# Sus scrofa PPIL3 (Peptidyl-prolyl cis-trans isomerase)

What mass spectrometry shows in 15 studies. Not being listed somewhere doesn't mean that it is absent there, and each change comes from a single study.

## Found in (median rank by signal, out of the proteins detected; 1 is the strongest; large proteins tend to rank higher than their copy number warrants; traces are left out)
  granulosa cells  rank 1100 of 4300 (1 study)
  peripheral blood mononuclear cells  rank 1100 of 2800 (1 study)
  longissimus dorsi muscle  rank 1800 of 5100 (1 study)
  anterior pituitary cells  rank 2100 of 6400 (1 study)
  oocytes  rank 1200 of 1700 (1 study)
  endometrium  rank 2200 of 5100 (1 study)
  IPEC-J2 cells  rank 1400 of 2000 (1 study)
  lung  rank 2200 of 4600 (1 study)
  cerebral cortex  rank 2500 of 4600 (1 study)
  pancreas  rank 3000 of 6500 (2 studies, 2700 to 3300)
  lung  rank 3000 of 6100 (1 study)
  pancreatic ductal organoids  rank 3600 of 8300 (1 study)
  liver  rank 3100 of 5600 (1 study)
  caudate nucleus  rank 3200 of 5100 (1 study)
  right atrium  rank 3300 of 5200 (1 study)
  right ventricle  rank 3300 of 5000 (1 study)

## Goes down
  6 months vs 0 months old, large-body Lijiang pigs — longissimus dorsi muscle of large-body Lijiang pigs — 1.8-fold (n=3)